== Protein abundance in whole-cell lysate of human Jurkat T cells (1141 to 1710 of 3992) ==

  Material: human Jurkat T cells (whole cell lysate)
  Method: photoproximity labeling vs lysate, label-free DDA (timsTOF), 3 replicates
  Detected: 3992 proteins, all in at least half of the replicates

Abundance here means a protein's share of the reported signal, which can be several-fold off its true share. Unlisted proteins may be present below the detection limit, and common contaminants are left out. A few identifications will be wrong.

Gene	Protein name	Amount (ppm)
EPHX2	Bifunctional epoxide hydrolase 2	160
SNX1	Sorting nexin-1	160
RAB2A	Ras-related protein Rab-2A	160
UBR4	E3 ubiquitin-protein ligase UBR4	160
SPC24	Kinetochore protein Spc24	160
GAR1	H/ACA ribonucleoprotein complex subunit 1	160
DNAJC2	DnaJ homolog subfamily C member 2	160
DRAP1	Dr1-associated corepressor	160
NUP107	Nuclear pore complex protein Nup107	160
COPS4	COP9 signalosome complex subunit 4	160
GSPT1	Eukaryotic peptide chain release factor GTP-binding subunit ERF3A	160
RFC3	Replication factor C subunit 3	160
STAT3	Signal transducer and activator of transcription 3	160
SRSF5	Serine/arginine-rich splicing factor 5	160
MOB1B	MOB kinase activator 1B	160
ATP5ME	ATP synthase F(0) complex subunit e, mitochondrial	160
MRPS7	Small ribosomal subunit protein uS7m	160
PBK	Lymphokine-activated killer T-cell-originated protein kinase	160
PPP1CB	Serine/threonine-protein phosphatase PP1-beta catalytic subunit	160
POLD1	DNA polymerase delta catalytic subunit	160
DNM1L	Dynamin-1-like protein	160
DPF2	Zinc finger protein ubi-d4	160
NDUFV2	NADH dehydrogenase [ubiquinone] flavoprotein 2, mitochondrial	160
CAPN1	Calpain-1 catalytic subunit	160
PDCD6	Programmed cell death protein 6	160
AKR7A2	Aflatoxin B1 aldehyde reductase member 2	160
RRP1	Ribosomal RNA processing protein 1 homolog A	160
NPEPPS	Puromycin-sensitive aminopeptidase	160
ROCK1	Rho-associated protein kinase 1	160
GLO1	Lactoylglutathione lyase	160
PSMB8	Proteasome subunit beta type-8	160
NUP155	Nuclear pore complex protein Nup155	160
STAT1	Signal transducer and activator of transcription 1-alpha/beta	160
SRPK1	SRSF protein kinase 1	160
CENPV	Centromere protein V	160
ABI1	Abl interactor 1	160
ITGA4	Integrin alpha-4	160
MCRIP1	Mapk-regulated corepressor-interacting protein 1	160
CSNK2A2	Casein kinase II subunit alpha'	160
C12orf57	Protein C10	160
CTR9	RNA polymerase-associated protein CTR9 homolog	160
TMEM43	Transmembrane protein 43	160
IK	Protein Red	160
LPXN	Leupaxin	160
MTX1	Metaxin-1	160
LIG3	DNA ligase 3	160
OSBP	Oxysterol-binding protein 1	150
RFC1	Replication factor C subunit 1	150
OGDH	2-oxoglutarate dehydrogenase complex component E1	150
RAB8A	Ras-related protein Rab-8A	150
ZNF326	DBIRD complex subunit ZNF326	150
NUDT2	Bis(5'-nucleosyl)-tetraphosphatase [asymmetrical]	150
STAG2	Cohesin subunit SA-2	150
SEPHS1	Selenide, water dikinase 1	150
PIN1	Peptidyl-prolyl cis-trans isomerase NIMA-interacting 1	150
MORF4L2	Mortality factor 4-like protein 2	150
DOCK2	Dedicator of cytokinesis protein 2	150
NUP37	Nucleoporin Nup37	150
IGF2BP1	Insulin-like growth factor 2 mRNA-binding protein 1	150
PPP2CA	Serine/threonine-protein phosphatase 2A catalytic subunit alpha isoform	150
TBCD	Tubulin-specific chaperone D	150
EXOSC10	Exosome complex component 10	150
CNOT1	CCR4-NOT transcription complex subunit 1	150
TERF2IP	Telomeric repeat-binding factor 2-interacting protein 1	150
ADI1	Acireductone dioxygenase	150
HSDL2	Hydroxysteroid dehydrogenase-like protein 2	150
DECR1	2,4-dienoyl-CoA reductase [(3E)-enoyl-CoA-producing], mitochondrial	150
IRF2BP2	Interferon regulatory factor 2-binding protein 2	150
NOC4L	Nucleolar complex protein 4 homolog	150
DDX42	ATP-dependent RNA helicase DDX42	150
SRRM1	Serine/arginine repetitive matrix protein 1	150
ALKBH5	RNA demethylase ALKBH5	150
EIF3H	Eukaryotic translation initiation factor 3 subunit H	150
RPL28	Large ribosomal subunit protein eL28	150
APPL1	DCC-interacting protein 13-alpha	150
RBM17	Splicing factor 45	150
RGS10	Regulator of G-protein signaling 10	150
BSG	Basigin	150
MRTO4	mRNA turnover protein 4 homolog	150
DHFR	Dihydrofolate reductase	150
AP2B1	AP-2 complex subunit beta	150
RBMX	RNA-binding motif protein, X chromosome	150
GMPR2	GMP reductase 2	150
GCN1	Stalled ribosome sensor GCN1	150
NOMO2	BOS complex subunit NOMO2	150
CUL4A	Cullin-4A	150
PSMF1	Proteasome inhibitor PI31 subunit	150
ACAD9	Complex I assembly factor ACAD9, mitochondrial	150
AARSD1	Alanyl-tRNA editing protein Aarsd1	150
PMPCB	Mitochondrial-processing peptidase subunit beta	150
UBQLN1	Ubiquilin-1	150
GFM1	Elongation factor G, mitochondrial	150
TM9SF3	Transmembrane 9 superfamily member 3	150
UBE2M	NEDD8-conjugating enzyme Ubc12	150
PMPCA	Mitochondrial-processing peptidase subunit alpha	150
EEF1E1	Eukaryotic translation elongation factor 1 epsilon-1	150
OCIAD1	OCIA domain-containing protein 1	150
MTHFD1L	Monofunctional C1-tetrahydrofolate synthase, mitochondrial	150
HDAC1	Histone deacetylase 1	150
PPP6R3	Serine/threonine-protein phosphatase 6 regulatory subunit 3	150
POLDIP3	Polymerase delta-interacting protein 3	150
TBL1X	F-box-like/WD repeat-containing protein TBL1X	150
TRA2B	Transformer-2 protein homolog beta	150
PPM1A	Protein phosphatase 1A	140
MLEC	Malectin	140
GCSH	Glycine cleavage system H protein, mitochondrial	140
SF3B5	Splicing factor 3B subunit 5	140
MYCBP	c-Myc-binding protein	140
LRBA	Lipopolysaccharide-responsive and beige-like anchor protein	140
FAF2	FAS-associated factor 2	140
CAMK4	Calcium/calmodulin-dependent protein kinase type IV	140
ZZEF1	Zinc finger ZZ-type and EF-hand domain-containing protein 1	140
TSFM	Elongation factor Ts, mitochondrial	140
CLIC4	Chloride intracellular channel protein 4	140
OSGEP	tRNA N6-adenosine threonylcarbamoyltransferase	140
ITPA	Inosine triphosphate pyrophosphatase	140
DNAJA3	DnaJ homolog subfamily A member 3, mitochondrial	140
PRAF2	PRA1 family protein 2	140
FAM162A	Protein FAM162A	140
TBRG4	FAST kinase domain-containing protein 4	140
ABHD14B	Putative protein-lysine deacylase ABHD14B	140
MAT1A	S-adenosylmethionine synthase isoform type-1	140
DENR	Density-regulated protein	140
DFFA	DNA fragmentation factor subunit alpha	140
HMOX2	Heme oxygenase 2	140
RNF114	E3 ubiquitin-protein ligase RNF114	140
HYPK	Huntingtin-interacting protein K	140
CARS1	Cysteine--tRNA ligase, cytoplasmic	140
MAK16	Protein MAK16 homolog	140
NRDC	Nardilysin	140
ATG3	Ubiquitin-like-conjugating enzyme ATG3	140
STXBP2	Syntaxin-binding protein 2	140
YLPM1	YLP motif-containing protein 1	140
CRLF3	Cytokine receptor-like factor 3	140
SH3BGRL3	SH3 domain-binding glutamic acid-rich-like protein 3	140
RPL30	Large ribosomal subunit protein eL30	140
SMC1A	Structural maintenance of chromosomes protein 1A	140
ATP5MK	ATP synthase F(0) complex subunit k, mitochondrial	140
POLDIP2	Polymerase delta-interacting protein 2	140
RPS23	Small ribosomal subunit protein uS12	140
CLUH	Clustered mitochondria protein homolog	140
PAF1	RNA polymerase II-associated factor 1 homolog	140
CTSD	Cathepsin D	140
ISG15	Ubiquitin-like protein ISG15	140
RPS21	Small ribosomal subunit protein eS21	140
EIF4EBP2	Eukaryotic translation initiation factor 4E-binding protein 2	140
LAMTOR5	Ragulator complex protein LAMTOR5	140
NDUFS3	NADH dehydrogenase [ubiquinone] iron-sulfur protein 3, mitochondrial	140
NUP214	Nuclear pore complex protein Nup214	140
GNAQ	Guanine nucleotide-binding protein G(q) subunit alpha	140
STAU1	Double-stranded RNA-binding protein Staufen homolog 1	140
PMVK	Phosphomevalonate kinase	140
RPL11	Large ribosomal subunit protein uL5	140
SHMT1	Serine hydroxymethyltransferase, cytosolic	140
SH3KBP1	SH3 domain-containing kinase-binding protein 1	140
SMARCA4	SWI/SNF-related matrix-associated actin-dependent regulator of chromatin subfamily A member 4	140
ATP1B3	Sodium/potassium-transporting ATPase subunit beta-3	140
HSPA4L	Heat shock 70 kDa protein 4L	140
MMS19	MMS19 nucleotide excision repair protein homolog	140
DCTN1	Dynactin subunit 1	140
CBX1	Chromobox protein homolog 1	140
PHF5A	PHD finger-like domain-containing protein 5A	140
CHAMP1	Chromosome alignment-maintaining phosphoprotein 1	140
TBL3	Transducin beta-like protein 3	140
UBA6	Ubiquitin-like modifier-activating enzyme 6	140
GID8	Glucose-induced degradation protein 8 homolog	140
ZNF512	Zinc finger protein 512	140
PCNP	PEST proteolytic signal-containing nuclear protein	140
NT5DC1	5'-nucleotidase domain-containing protein 1	140
NUP205	Nuclear pore complex protein Nup205	140
AP2A1	AP-2 complex subunit alpha-1	140
PITRM1	Presequence protease, mitochondrial	140
AQR	RNA helicase aquarius	140
SEC23A	Protein transport protein Sec23A	140
PHF6	PHD finger protein 6	140
PML	Protein PML	140
HLTF	Helicase-like transcription factor	140
LSM12	Protein LSM12	140
ARL3	ADP-ribosylation factor-like protein 3	140
PLAA	Phospholipase A-2-activating protein	140
WDR5	WD repeat-containing protein 5	140
BUD31	Protein BUD31 homolog	140
RPE	Ribulose-phosphate 3-epimerase	140
Q56UQ5	TPT1-like protein	130
BCCIP	BRCA2 and CDKN1A-interacting protein	130
NUP133	Nuclear pore complex protein Nup133	130
WTAP	Pre-mRNA-splicing regulator WTAP	130
RNF40	E3 ubiquitin-protein ligase BRE1B	130
BCL11B	B-cell lymphoma/leukemia 11B	130
YTHDF2	YTH domain-containing family protein 2	130
PRRC1	Protein PRRC1	130
COPS7B	COP9 signalosome complex subunit 7b	130
CPNE3	Copine-3	130
EIF4A2	Eukaryotic initiation factor 4A-II	130
RBM10	RNA-binding protein 10	130
LCP2	Lymphocyte cytosolic protein 2	130
RPAP3	RNA polymerase II-associated protein 3	130
AFG2A	ATPase family gene 2 protein homolog A	130
GRWD1	Glutamate-rich WD repeat-containing protein 1	130
POLR1C	DNA-directed RNA polymerases I and III subunit RPAC1	130
PPIL4	Peptidyl-prolyl cis-trans isomerase-like 4	130
CTNNBL1	Beta-catenin-like protein 1	130
DYNC1LI1	Cytoplasmic dynein 1 light intermediate chain 1	130
NT5C2	Cytosolic purine 5'-nucleotidase	130
MRM1	rRNA methyltransferase 1, mitochondrial	130
GSK3B	Glycogen synthase kinase-3 beta	130
GLRX5	Glutaredoxin-related protein 5, mitochondrial	130
NAXE	NAD(P)H-hydrate epimerase	130
TOMM70	Mitochondrial import receptor subunit TOM70	130
PM20D2	Xaa-Arg dipeptidase	130
UQCRFS1	Cytochrome b-c1 complex subunit Rieske, mitochondrial	130
SMNDC1	Survival of motor neuron-related-splicing factor 30	130
BZW2	eIF5-mimic protein 1	130
KPNA1	Importin subunit alpha-5	130
SNRPE	Small nuclear ribonucleoprotein E	130
APBB1IP	Amyloid beta A4 precursor protein-binding family B member 1-interacting protein	130
CCAR1	Cell division cycle and apoptosis regulator protein 1	130
DDX23	Probable ATP-dependent RNA helicase DDX23	130
RAB18	Ras-related protein Rab-18	130
PPAT	Amidophosphoribosyltransferase	130
SLFN5	Schlafen family member 5	130
SPTLC1	Serine palmitoyltransferase 1	130
ACAP1	Arf-GAP with coiled-coil, ANK repeat and PH domain-containing protein 1	130
TRMT6	tRNA (adenine(58)-N(1))-methyltransferase non-catalytic subunit TRM6	130
MORF4L1	Mortality factor 4-like protein 1	130
IGF2R	Cation-independent mannose-6-phosphate receptor	130
FMNL1	Formin-like protein 1	130
VPS13C	Intermembrane lipid transfer protein VPS13C	130
PMM2	Phosphomannomutase 2	130
CPNE1	Copine-1	130
FANCD2	Fanconi anemia group D2 protein	130
RRBP1	Ribosome-binding protein 1	130
UCHL5	Ubiquitin carboxyl-terminal hydrolase isozyme L5	130
STT3B	Dolichyl-diphosphooligosaccharide--protein glycosyltransferase subunit STT3B	130
ELOVL5	Very long chain fatty acid elongase 5	130
LGALS9	Galectin-9	130
ARPC1A	Actin-related protein 2/3 complex subunit 1A	130
SRPRB	Signal recognition particle receptor subunit beta	130
TXLNA	Alpha-taxilin	130
TMSB4X	Thymosin beta-4	130
TBC1D4	TBC1 domain family member 4	130
UCK2	Uridine-cytidine kinase 2	130
PSMD10	26S proteasome non-ATPase regulatory subunit 10	130
SMARCB1	SWI/SNF-related matrix-associated actin-dependent regulator of chromatin subfamily B member 1	130
ASF1A	Histone chaperone ASF1A	130
ZC3H14	Zinc finger CCCH domain-containing protein 14	130
CLPTM1L	Lipid scramblase CLPTM1L	130
PWP2	Periodic tryptophan protein 2 homolog	130
GPS1	COP9 signalosome complex subunit 1	130
SOD2	Superoxide dismutase [Mn], mitochondrial	130
MPI	Mannose-6-phosphate isomerase	130
ALDH9A1	4-trimethylaminobutyraldehyde dehydrogenase	130
PPP1R12A	Protein phosphatase 1 regulatory subunit 12A	130
UROD	Uroporphyrinogen decarboxylase	130
WDR43	WD repeat-containing protein 43	130
FXR1	RNA-binding protein FXR1	130
ATP5IF1	ATPase inhibitor, mitochondrial	130
ZC3H11A	Zinc finger CCCH domain-containing protein 11A	130
TBL1Y	F-box-like/WD repeat-containing protein TBL1Y	130
RNPEP	Aminopeptidase B	120
FKBP11	Peptidyl-prolyl cis-trans isomerase FKBP11	120
IDH1	Isocitrate dehydrogenase [NADP] cytoplasmic	120
RNF181	E3 ubiquitin-protein ligase RNF181	120
SLC29A1	Equilibrative nucleoside transporter 1	120
NDRG3	Protein NDRG3	120
CHMP4A	Charged multivesicular body protein 4a	120
RPRD1A	Regulation of nuclear pre-mRNA domain-containing protein 1A	120
CRNKL1	Crooked neck-like protein 1	120
PFKL	ATP-dependent 6-phosphofructokinase, liver type	120
SAE1	SUMO-activating enzyme subunit 1	120
PHPT1	14 kDa phosphohistidine phosphatase	120
EARS2	Nondiscriminating glutamyl-tRNA synthetase EARS2, mitochondrial	120
FKBP5	Peptidyl-prolyl cis-trans isomerase FKBP5	120
POLA2	DNA polymerase alpha subunit B	120
C9orf78	Splicing factor C9orf78	120
HTATSF1	17S U2 SnRNP complex component HTATSF1	120
NDUFA13	NADH dehydrogenase [ubiquinone] 1 alpha subcomplex subunit 13	120
H3-3A	Histone H3.3	120
AKR7L	Aflatoxin B1 aldehyde reductase member 4	120
HGS	Hepatocyte growth factor-regulated tyrosine kinase substrate	120
DNPEP	Aspartyl aminopeptidase	120
THOC5	THO complex subunit 5	120
HLA-A	HLA class I histocompatibility antigen, A alpha chain	120
PIP4K2A	Phosphatidylinositol 5-phosphate 4-kinase type-2 alpha	120
NDUFA9	NADH dehydrogenase [ubiquinone] 1 alpha subcomplex subunit 9, mitochondrial	120
LARP4	La-related protein 4	120
ISY1	Pre-mRNA-splicing factor ISY1 homolog	120
GPKOW	G-patch domain and KOW motifs-containing protein	120
ADAM10	Disintegrin and metalloproteinase domain-containing protein 10	120
SLC1A5	Neutral amino acid transporter B(0)	120
ABCF2	ATP-binding cassette sub-family F member 2	120
MOGS	Mannosyl-oligosaccharide glucosidase	120
GATAD2A	Transcriptional repressor p66-alpha	120
TIMELESS	Protein timeless homolog	120
CWC27	Spliceosome-associated protein CWC27 homolog	120
CYCS	Cytochrome c	120
MRPS17	Small ribosomal subunit protein uS17m	120
UBFD1	Ubiquitin domain-containing protein UBFD1	120
PSMD9	26S proteasome non-ATPase regulatory subunit 9	120
PAFAH1B2	Platelet-activating factor acetylhydrolase IB subunit alpha2	120
LEO1	RNA polymerase-associated protein LEO1	120
PPT1	Palmitoyl-protein thioesterase 1	120
CCDC124	Coiled-coil domain-containing protein 124	120
SUPT6H	Transcription elongation factor SPT6	120
ATP2A2	Sarcoplasmic/endoplasmic reticulum calcium ATPase 2	120
WDR75	WD repeat-containing protein 75	120
MFAP1	Microfibrillar-associated protein 1	120
RCN1	Reticulocalbin-1	120
PTRHD1	Putative peptidyl-tRNA hydrolase PTRHD1	120
NNT	NAD(P) transhydrogenase, mitochondrial	120
WDR74	WD repeat-containing protein 74	120
UBE2O	(E3-independent) E2 ubiquitin-conjugating enzyme	120
SQOR	Sulfide:quinone oxidoreductase, mitochondrial	120
MRM3	rRNA methyltransferase 3, mitochondrial	120
HIBCH	3-hydroxyisobutyryl-CoA hydrolase, mitochondrial	120
ELOC	Elongin-C	120
OGFOD1	Prolyl 3-hydroxylase OGFOD1	120
PRKAA1	5'-AMP-activated protein kinase catalytic subunit alpha-1	120
GNAS	Guanine nucleotide-binding protein G(s) subunit alpha isoforms short	120
SNX2	Sorting nexin-2	120
BAZ1A	Bromodomain adjacent to zinc finger domain protein 1A	120
HBS1L	HBS1-like protein	120
ANXA7	Annexin A7	120
BTF3L4	Transcription factor BTF3 homolog 4	120
BPNT1	3'(2'),5'-bisphosphate nucleotidase 1	120
MRPL1	Large ribosomal subunit protein uL1m	120
TMED10	Transmembrane emp24 domain-containing protein 10	120
AGFG1	Arf-GAP domain and FG repeat-containing protein 1	120
EXOSC9	Exosome complex component RRP45	120
NUP35	Nucleoporin NUP35	120
AAMP	Angio-associated migratory cell protein	120
ATP5MF	ATP synthase F(0) complex subunit f, mitochondrial	110
PRKAA2	5'-AMP-activated protein kinase catalytic subunit alpha-2	110
JPT1	Jupiter microtubule associated homolog 1	110
AATF	Protein AATF	110
HEATR1	HEAT repeat-containing protein 1	110
GTF2E2	Transcription initiation factor IIE subunit beta	110
CD2BP2	CD2 antigen cytoplasmic tail-binding protein 2	110
MSI2	RNA-binding protein Musashi homolog 2	110
DDI2	Protein DDI1 homolog 2	110
RABGGTA	Geranylgeranyl transferase type-2 subunit alpha	110
MPP1	55 kDa erythrocyte membrane protein	110
TFG	Protein TFG	110
STAM	Signal transducing adapter molecule 1	110
IWS1	Protein IWS1 homolog	110
PARN	Poly(A)-specific ribonuclease PARN	110
CARMIL2	Capping protein, Arp2/3 and myosin-I linker protein 2	110
NUFIP2	FMR1-interacting protein NUFIP2	110
PSMD5	26S proteasome non-ATPase regulatory subunit 5	110
MBD2	Methyl-CpG-binding domain protein 2	110
NAGK	N-acetyl-D-glucosamine kinase	110
CTSC	Dipeptidyl peptidase 1	110
GTF3C3	General transcription factor 3C polypeptide 3	110
PPP3R1	Calcineurin subunit B type 1	110
POLR2I	DNA-directed RNA polymerase II subunit RPB9	110
NPEPPSL1	Puromycin-sensitive aminopeptidase-like protein	110
MAPK14	Mitogen-activated protein kinase 14	110
SNX5	Sorting nexin-5	110
CAB39	Calcium-binding protein 39	110
PPP5C	Serine/threonine-protein phosphatase 5	110
ASNS	Asparagine synthetase [glutamine-hydrolyzing]	110
NAE1	NEDD8-activating enzyme E1 regulatory subunit	110
ARMC6	Armadillo repeat-containing protein 6	110
CSTB	Cystatin-B	110
THOP1	Thimet oligopeptidase	110
SMAP	Small acidic protein	110
KIF2C	Kinesin-like protein KIF2C	110
GSDMD	Gasdermin-D	110
POLR2A	DNA-directed RNA polymerase II subunit RPB1	110
RABEP1	Rab GTPase-binding effector protein 1	110
GGCT	Gamma-glutamylcyclotransferase	110
IDE	Insulin-degrading enzyme	110
LRWD1	Leucine-rich repeat and WD repeat-containing protein 1	110
POLR2B	DNA-directed RNA polymerase II subunit RPB2	110
DDX27	Probable ATP-dependent RNA helicase DDX27	110
GRK2	Beta-adrenergic receptor kinase 1	110
SAAL1	Protein SAAL1	110
CD2AP	CD2-associated protein	110
P4HA1	Prolyl 4-hydroxylase subunit alpha-1	110
GNPDA1	Glucosamine-6-phosphate deaminase 1	110
NDUFV1	NADH dehydrogenase [ubiquinone] flavoprotein 1, mitochondrial	110
PTCD3	Small ribosomal subunit protein mS39	110
PRIM1	DNA primase small subunit	110
PLEC	Plectin	110
PLCG1	1-phosphatidylinositol 4,5-bisphosphate phosphodiesterase gamma-1	110
CIRBP	Cold-inducible RNA-binding protein	110
HMBS	Porphobilinogen deaminase	110
TIMM50	Mitochondrial import inner membrane translocase subunit TIM50	110
SUCLG2	Succinate--CoA ligase [GDP-forming] subunit beta, mitochondrial	110
PGRMC2	Membrane-associated progesterone receptor component 2	110
UBA5	Ubiquitin-like modifier-activating enzyme 5	110
ATAD1	Outer mitochondrial transmembrane helix translocase	110
NDUFA10	NADH dehydrogenase [ubiquinone] 1 alpha subcomplex subunit 10, mitochondrial	110
ADD1	Alpha-adducin	110
EPB41	Protein 4.1	110
WASF2	Actin-binding protein WASF2	110
KIF20A	Kinesin-like protein KIF20A	110
ZC3HAV1L	Zinc finger CCCH-type antiviral protein 1-like	110
ENSA	Alpha-endosulfine	110
KYAT3	Kynurenine--oxoglutarate transaminase 3	110
SNRPD1	Small nuclear ribonucleoprotein Sm D1	110
TACC3	Transforming acidic coiled-coil-containing protein 3	110
CNOT9	CCR4-NOT transcription complex subunit 9	110
LAMTOR1	Ragulator complex protein LAMTOR1	110
CYFIP1	Cytoplasmic FMR1-interacting protein 1	110
GYS1	Glycogen [starch] synthase, muscle	110
DHCR24	Delta(24)-sterol reductase	110
WBP11	WW domain-binding protein 11	110
RRP12	RRP12-like protein	110
SIX6	Homeobox protein SIX6	110
EMC1	ER membrane protein complex subunit 1	110
UTP3	Something about silencing protein 10	110
RRP9	U3 small nucleolar RNA-interacting protein 2	110
DCPS	m7GpppX diphosphatase	110
AGK	Acylglycerol kinase, mitochondrial	110
ATP6V1G1	V-type proton ATPase subunit G 1	110
SNX6	Sorting nexin-6	110
ACOX1	Peroxisomal acyl-coenzyme A oxidase 1	110
GABPA	GA-binding protein alpha chain	110
PYM1	Partner of Y14 and mago	110
ATP2B4	Plasma membrane calcium-transporting ATPase 4	110
FAF1	FAS-associated factor 1	110
DCAF7	DDB1- and CUL4-associated factor 7	110
AFG3L2	Mitochondrial inner membrane m-AAA protease component AFG3L2	110
DNTTIP2	Deoxynucleotidyltransferase terminal-interacting protein 2	110
RAB8B	Ras-related protein Rab-8B	100
SMARCD1	SWI/SNF-related matrix-associated actin-dependent regulator of chromatin subfamily D member 1	100
MYG1	MYG1 exonuclease	100
GAPDHS	Glyceraldehyde-3-phosphate dehydrogenase, testis-specific	100
VAPB	Vesicle-associated membrane protein-associated protein B/C	100
MYO18A	Unconventional myosin-XVIIIa	100
COMMD3	COMM domain-containing protein 3	100
NOB1	RNA-binding protein NOB1	100
DNPH1	5-hydroxymethyl-dUMP N-hydrolase	100
DDRGK1	DDRGK domain-containing protein 1	100
TMED9	Transmembrane emp24 domain-containing protein 9	100
MESD	LRP chaperone MESD	100
FADS2	Acyl-CoA 6-desaturase	100
UQCRH	Cytochrome b-c1 complex subunit 6, mitochondrial	100
AKAP8L	A-kinase anchor protein 8-like	100
MARCKSL1	MARCKS-related protein	100
ECHDC1	Ethylmalonyl-CoA decarboxylase	100
PRPS2	Ribose-phosphate pyrophosphokinase 2	100
AP2M1	AP-2 complex subunit mu	100
USP5	Ubiquitin carboxyl-terminal hydrolase 5	100
NAPG	Gamma-soluble NSF attachment protein	100
NELFA	Negative elongation factor A	100
ARPC3	Actin-related protein 2/3 complex subunit 3	100
PYGB	Glycogen phosphorylase, brain form	100
HELLS	Lymphoid-specific helicase	100
ACSF3	Malonate--CoA ligase ACSF3, mitochondrial	100
SNAP23	Synaptosomal-associated protein 23	100
CASP3	Caspase-3	100
CHLSN	Protein cholesin	100
CUL3	Cullin-3	100
SLC25A4	ADP/ATP translocase 1	100
CWC15	Spliceosome-associated protein CWC15 homolog	100
MAPK1	Mitogen-activated protein kinase 1	100
THUMPD3	tRNA (guanine(6)-N(2))-methyltransferase THUMP3	100
GCLM	Glutamate--cysteine ligase regulatory subunit	100
BRIX1	Ribosome biogenesis protein BRX1 homolog	100
TAPBP	Tapasin	100
DLAT	Dihydrolipoyllysine-residue acetyltransferase component of pyruvate dehydrogenase complex, mitochondrial	100
GIGYF2	GRB10-interacting GYF protein 2	100
PPP1R10	Serine/threonine-protein phosphatase 1 regulatory subunit 10	100
PPME1	Protein phosphatase methylesterase 1	100
GTF2I	General transcription factor II-I	100
UTP14A	U3 small nucleolar RNA-associated protein 14 homolog A	100
HEBP2	Heme-binding protein 2	100
ATP6V1H	V-type proton ATPase subunit H	100
CSTF3	Cleavage stimulation factor subunit 3	100
BPTF	Nucleosome-remodeling factor subunit BPTF	100
NIF3L1	NIF3-like protein 1	100
UFL1	E3 UFM1-protein ligase 1	100
CARM1	Histone-arginine methyltransferase CARM1	100
EXOSC8	Exosome complex component RRP43	100
PRKAG1	5'-AMP-activated protein kinase subunit gamma-1	100
BAG5	BAG family molecular chaperone regulator 5	100
ARFGAP2	ADP-ribosylation factor GTPase-activating protein 2	100
SUMF2	Inactive C-alpha-formylglycine-generating enzyme 2	100
PRPF3	U4/U6 small nuclear ribonucleoprotein Prp3	100
GNL2	Nucleolar GTP-binding protein 2	100
COPS6	COP9 signalosome complex subunit 6	100
GSS	Glutathione synthetase	100
MBNL1	Muscleblind-like protein 1	100
IGBP1	Immunoglobulin-binding protein 1	100
PSMG1	Proteasome assembly chaperone 1	100
MRPL49	Large ribosomal subunit protein mL49	100
ARL6IP5	PRA1 family protein 3	99
ADPRS	ADP-ribosylhydrolase ARH3	99
CHAF1A	Chromatin assembly factor 1 subunit A	99
POGZ	Pogo transposable element with ZNF domain	99
COPZ1	Coatomer subunit zeta-1	99
NUP54	Nucleoporin p54	99
FTO	Alpha-ketoglutarate-dependent dioxygenase FTO	99
CPPED1	Serine/threonine-protein phosphatase CPPED1	98
PYCR2	Pyrroline-5-carboxylate reductase 2	98
THOC7	THO complex subunit 7	98
TXN2	Thioredoxin, mitochondrial	98
COMMD9	COMM domain-containing protein 9	98
MRPL46	Large ribosomal subunit protein mL46	98
DNAJB6	DnaJ homolog subfamily B member 6	98
TRIP12	E3 ubiquitin-protein ligase TRIP12	98
PWP1	Periodic tryptophan protein 1 homolog	98
RFC5	Replication factor C subunit 5	98
PAFAH1B1	Platelet-activating factor acetylhydrolase IB subunit beta	97
NOL8	Nucleolar protein 8	97
NDUFB11	NADH dehydrogenase [ubiquinone] 1 beta subcomplex subunit 11, mitochondrial	97
SMARCC2	SWI/SNF complex subunit SMARCC2	97
HK1	Hexokinase-1	97
MGMT	Methylated-DNA--protein-cysteine methyltransferase	97
CHD1	Chromodomain-helicase-DNA-binding protein 1	97
NUP153	Nuclear pore complex protein Nup153	97
NECAP2	Adaptin ear-binding coat-associated protein 2	96
PCBP3	Poly(rC)-binding protein 3	96
SEC31A	Protein transport protein Sec31A	96
SART3	Spliceosome associated factor 3, U4/U6 recycling protein	96
PRIM2	DNA primase large subunit	96
LDAH	Lipid droplet-associated hydrolase	96
CMAS	N-acylneuraminate cytidylyltransferase	96
GTF2B	Transcription initiation factor IIB	96
POLR2D	DNA-directed RNA polymerase II subunit RPB4	96
ITGB1	Integrin beta-1	96
BYSL	Bystin	95
RBM25	RNA-binding protein 25	95
KIF2A	Kinesin-like protein KIF2A	95
CMPK2	UMP-CMP kinase 2, mitochondrial	95
ATP6V0D1	V-type proton ATPase subunit d 1	95
VPS4A	Vacuolar protein sorting-associated protein 4A	95
TSNAX	Translin-associated protein X	95
RNF20	E3 ubiquitin-protein ligase BRE1A	95
P0DOX5	Immunoglobulin gamma-1 heavy chain	95
TRMT10C	tRNA methyltransferase 10 homolog C	95
TATDN1	Deoxyribonuclease TATDN1	95
RFC2	Replication factor C subunit 2	95
ADRM1	Proteasomal ubiquitin receptor ADRM1	95
CWF19L1	CWF19-like protein 1	95
STRN3	Striatin-3	95
STX7	Syntaxin-7	95
SUMO1	Small ubiquitin-related modifier 1	95
NUDCD1	NudC domain-containing protein 1	95
SEC61B	Protein transport protein Sec61 subunit beta	95
SNX3	Sorting nexin-3	95
ISOC1	Isochorismatase domain-containing protein 1	94
UGP2	UTP--glucose-1-phosphate uridylyltransferase	94
PDCD4	Programmed cell death protein 4	94
NTMT1	N-terminal Xaa-Pro-Lys N-methyltransferase 1	94
DPM1	Dolichol-phosphate mannosyltransferase subunit 1	94
TRIM25	E3 ubiquitin/ISG15 ligase TRIM25	94
NEK7	Serine/threonine-protein kinase Nek7	94
TRB	T cell receptor beta chain MC.7.G5	94
ZNF622	Cytoplasmic 60S subunit biogenesis factor ZNF622	94
MAP2K2	Dual specificity mitogen-activated protein kinase kinase 2	94
CYFIP2	Cytoplasmic FMR1-interacting protein 2	94
NQO2	Ribosyldihydronicotinamide dehydrogenase [quinone]	93
AP1B1	AP-1 complex subunit beta-1	93
SMN1	Survival motor neuron protein	93
NUP188	Nucleoporin NUP188	93
UTP18	U3 small nucleolar RNA-associated protein 18 homolog	93
RAD50	DNA repair protein RAD50	93
OGFR	Opioid growth factor receptor	93
SMAD2	Mothers against decapentaplegic homolog 2	93
SAFB2	Scaffold attachment factor B2	93
STXBP1	Syntaxin-binding protein 1	92
CUL2	Cullin-2	92
MLH1	DNA mismatch repair protein Mlh1	92
CUL4B	Cullin-4B	92
PAXBP1	PAX3- and PAX7-binding protein 1	92
HM13	Signal peptide peptidase	92
PSMD14	26S proteasome non-ATPase regulatory subunit 14	92